## Rattus norvegicus Fam160b1 (Family with sequence similarity 160, member B1)

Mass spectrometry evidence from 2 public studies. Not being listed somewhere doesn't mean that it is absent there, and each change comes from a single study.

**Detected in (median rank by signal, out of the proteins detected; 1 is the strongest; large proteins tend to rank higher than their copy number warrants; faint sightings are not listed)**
neurointermediate lobe of pituitary  #2700 of 7800 (1 study)
primitive heart tube  #3400 of 7100 (1 study)
heart primordium  #3700 of 7200 (1 study)